## Acads Short-chain specific acyl-CoA dehydrogenase, mitochondrial, Rattus norvegicus

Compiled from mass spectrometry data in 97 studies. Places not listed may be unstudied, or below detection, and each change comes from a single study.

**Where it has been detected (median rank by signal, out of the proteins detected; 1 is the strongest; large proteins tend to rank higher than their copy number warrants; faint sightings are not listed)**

- left ventricle  no. 79 of 5400 (1 study)
- right ventricle  no. 82 of 3200 (2 studies, 73 to 91)
- heart left ventricle  no. 110 of 3000 (6 studies, 42 to 200)
- heart ventricle  no. 120 of 2100 (1 study)
- atrial cardiomyocytes  no. 200 of 4400 (1 study)
- heart  no. 150 of 2100 (14 studies, middle half 110 to 160)
- right atrium  no. 250 of 5700 (1 study)
- left atrium  no. 270 of 5600 (1 study)
- kidney tubules  no. 290 of 5900 (1 study)
- liver  no. 240 of 3000 (14 studies, middle half 200 to 350)
- glomerulus  no. 390 of 6200 (1 study)
- colon  no. 270 of 1800 (1 study)
- primary hepatocytes  no. 320 of 2200 (1 study)
- liver microtissues  no. 210 of 880 (1 study)
- muscle  no. 280 of 1400 (1 study)
- kidney  no. 470 of 4000 (6 studies, 350 to 810)
- cardiomyocytes  no. 470 of 3500 (4 studies, 190 to 900)
- NR8383 cells  no. 570 of 3700 (2 studies, 490 to 640)
- skeletal muscle  no. 480 of 2600 (2 studies, 230 to 730)
- plantaris muscle  no. 340 of 1100 (1 study)
- Sertoli cells  no. 740 of 4400 (1 study)
- primitive heart tube  no. 980 of 7100 (1 study)
- gastrocnemius muscle  no. 240 of 400 (1 study)
- INS-1 832/13 cells  no. 680 of 3200 (1 study)
- NR8383 macrophages  no. 460 of 1300 (1 study)
- cardiomyocyte-neuron co-culture  no. 660 of 2500 (1 study)
- cochlea  no. 620 of 2000 (1 study)
- submandibular gland  no. 950 of 4700 (1 study)
- neurointermediate lobe of pituitary  no. 1300 of 7400 (2 studies, 1200 to 1300)
- spinal cord  no. 1100 of 5500 (4 studies, 180 to 1500)
- R28 cells  no. 1000 of 4200 (1 study)
- thymus  no. 1000 of 3800 (1 study)
- INS-1 cells  no. 1300 of 5000 (1 study)
- prostate  no. 1200 of 3900 (1 study)
- trigeminal ganglion  no. 1300 of 4800 (1 study)
- nucleus accumbens  no. 1500 of 5900 (2 studies, 1100 to 1800)
- bone marrow mesenchymal stromal cells  no. 1600 of 7300 (1 study)
- INS-1E cells  no. 1600 of 6300 (2 studies, 1100 to 2000)
- C6 cells  no. 750 of 1300 (1 study)
- medial prefrontal cortex  no. 1400 of 4500 (1 study)
- cortical neurons  no. 1500 of 4700 (1 study)
- spleen  no. 1100 of 2600 (1 study)
- cultured neuronal cells  no. 1800 of 6300 (1 study)
- heart primordium  no. 2000 of 7200 (1 study)
- cerebellar white matter  no. 1700 of 4900 (1 study)
- spinal dorsal horn  no. 1100 of 1700 (1 study)
- PC12 cells  no. 1600 of 3700 (2 studies, 1400 to 1800)
- visual cortex  no. 1200 of 1900 (1 study)
- hippocampus  no. 2200 of 6800 (4 studies, 1400 to 2900)
- ovary  no. 1300 of 2400 (1 study)
- testis  no. 1500 of 3000 (4 studies, 1100 to 2000)
- lung  no. 2000 of 5100 (3 studies, 1200 to 2300)
- spermatocytes  no. 1900 of 4300 (1 study)
- lateral septum  no. 1800 of 3800 (1 study)
- astrocytes  no. 1800 of 3700 (1 study)
- frontal cortex  no. 2200 of 5800 (2 studies, 1800 to 2700)
- medial amygdala  no. 2100 of 4500 (1 study)
- cardiac fibroblasts  no. 1700 of 2800 (1 study)
- brain  no. 1700 of 2800 (3 studies, 1500 to 4100)
- cerebellum molecular layer  no. 2400 of 5100 (1 study)
- cerebral cortex  no. 2600 of 3900 (1 study)
- spermatids  no. 2700 of 4200 (1 study)

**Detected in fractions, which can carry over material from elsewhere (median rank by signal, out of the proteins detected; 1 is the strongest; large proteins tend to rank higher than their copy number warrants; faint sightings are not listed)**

- right ventricle, mitochondria  no. 110 of 2500 (1 study)
- kidney, mitochondria  no. 130 of 810 (1 study)
- heart, mitochondria  no. 130 of 790 (1 study)
- cardiomyocytes, membranes and myofilaments  no. 290 of 1500 (1 study)
- INS-1E cells, membranes  no. 900 of 9300 (1 study)
- liver, microsomes  no. 1300 of 5400 (1 study)

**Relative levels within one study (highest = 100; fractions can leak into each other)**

- right ventricle 100, left ventricle 84, right atrium 19, left atrium 17
- heart 100, liver 51, skeletal muscle 32, kidney 21, down to brain 2
- kidney 100, skeletal muscle 77, testis 21, lung 16
- liver 100, kidney 56, testis 17, brain 14
- microvascular fragment spheroids 100, tumor cell spheroids 68, angiotumoroids 46
- fractions of INS-1E cells: membranes 100, whole 38, nucleus 17

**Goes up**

- membrane-enriched fraction of rat L6 myoblast cell line differentiated into myotubes; 3 days of differentiation vs undifferentiated myoblasts: 1.7x (n=3)
- membrane-enriched fraction of rat L6 myoblast cell line differentiated into myotubes; 7-day myotubes vs undifferentiated myoblasts: 2.7x (n=3)
- liver of rats; ZSF1 obese HFpEF vs WKY control: 1.6x (n=5)

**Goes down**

- angiotumoroids of primary rat breast tumor cells co-cultured with adipose-derived microvascular fragments in low-attachment culture vs spheroids of rat adipose-derived microvascular fragments grown in low-attachment culture; angiotumoroid (tumor cells plus microvascular fragments) vs microvascular fragment spheroid: 2.2x (n=4)
- heart tissue of rats; myocardial infarction vs sham operation, 15 days after operation: 1.7x (n=3)
- left ventricle myocardium of adult Wistar rats; supravalvar aortic stenosis vs sham control, both sedentary: 1.6x (n=10)

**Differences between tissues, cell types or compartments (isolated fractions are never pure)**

- Rattus norvegicus; brain vs liver: 7.3x lower (n=3)
- Rattus norvegicus; cardiac fibroblasts vs cardiomyocytes: 5.2x lower (n=3)
- Rattus norvegicus INS-1E cells; membrane fraction vs total lysate: 2.1x higher (n=3)
- Rattus norvegicus INS-1E cells; nucleus vs total lysate: 2.4x lower (n=3)
- Rattus norvegicus; kidney vs lung: 10x higher (n=8, technical repeats)
- Rattus norvegicus; kidney vs liver: 1.8x lower (n=3)
- heart tissue of rats; left atrium vs left ventricle: 5x lower (n=3)
- Rattus norvegicus; liver vs brain: 22x higher (n=8, technical repeats)
- Rattus norvegicus; lung vs kidney: 6.9x lower (n=4)
- heart tissue of rats; right atrium vs right ventricle: 5.4x lower (n=3)
- Rattus norvegicus; skeletal muscle vs heart: 2.6x lower (n=8, technical repeats)
- Rattus norvegicus; testis vs liver, both fresh frozen: 5.5x lower (n=4)
- Rattus norvegicus; testis vs kidney: 4.6x lower (n=4)
- Rattus norvegicus; testis vs liver: 6x lower (n=3)